## Agmo Alkylglycerol monooxygenase in Mus musculus [Q8BS35]

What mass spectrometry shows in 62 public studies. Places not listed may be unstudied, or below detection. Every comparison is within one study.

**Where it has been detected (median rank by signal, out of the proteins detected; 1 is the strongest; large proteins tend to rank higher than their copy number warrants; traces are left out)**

- intestinal villus — rank 690 of 1000 (1 study)
- hepatocytes — rank 2100 of 7600 (3 studies, 1400 to 4900)
- liver — rank 2500 of 5700 (42 studies, middle half 2000 to 3200)
- jejunum — rank 3200 of 7600 (2 studies, 1900 to 4500)
- small intestine epithelium — rank 2700 of 4900 (1 study)
- alveolar macrophages — rank 2500 of 4000 (1 study)
- quadriceps muscle — rank 2600 of 4000 (1 study)
- intestine — rank 3800 of 8000 (1 study)
- brown adipose tissue — rank 3300 of 6000 (4 studies, 2200 to 5300)
- small intestine — rank 3600 of 6900 (1 study)
- subcutaneous white adipose tissue — rank 3800 of 6900 (2 studies, 2500 to 5100)
- microglia — rank 3800 of 6400 (4 studies, 3000 to 4900)
- adipose tissue — rank 3900 of 6500 (1 study)
- subcutaneous adipose tissue — rank 4900 of 8700 (1 study)
- ileum — rank 4200 of 6100 (1 study)
- splenic red pulp macrophages — rank 4300 of 6400 (1 study)
- visceral adipose tissue — rank 5200 of 8700 (1 study)
- peritoneal macrophages — rank 4700 of 6800 (1 study)

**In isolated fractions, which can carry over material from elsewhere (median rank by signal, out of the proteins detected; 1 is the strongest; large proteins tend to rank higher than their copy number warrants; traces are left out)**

- intestine, integral membranes — rank 580 of 1900 (1 study)
- liver, cytoplasm — rank 1600 of 6600 (1 study)

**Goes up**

- adenine-induced chronic kidney disease vs control diet, both vehicle-treated [tibial bone marrow of adult male C57BL/6JCrl mice]: 1.5-fold (n=5)
- differentiated enterocyte-like state (Wnt inhibition with IWP-2) vs crypt-like state (Wnt stimulation with CHIR99021) [mini-gut organoids grown from mouse Lgr5+ intestinal stem cells in Matrigel]: 5.5-fold (n=3)
- differentiated (Wnt inhibition, IWP-2) vs crypt-like (Wnt stimulation, CHIR99021) [mini-gut organoids grown in Matrigel from mouse Lgr5+ intestinal stem cells]: 5.6-fold (n=3)
- 4 weeks vs 1 week of age [kidney of C57BL/6J mice]: quantified only in 4 weeks (n=10)

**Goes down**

- SEKI melanoma xenograft cachexia vs tumour-free controls, males [liver of BALB/c nude mice]: 1.4-fold (n=2)
- CGI-58 ASO vs control ASO, both on CDAHFD [liver of mice fed a choline-deficient, L-amino acid-defined, high-fat diet]: 4.1-fold (n=6)
- liver-specific Lonp1 knockout vs wild type [liver of mice]: 1.5-fold (n=3)

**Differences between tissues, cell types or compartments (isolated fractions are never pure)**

- villi vs crypts, both pair-fed [Mus musculus]: 6.5-fold higher (n=7)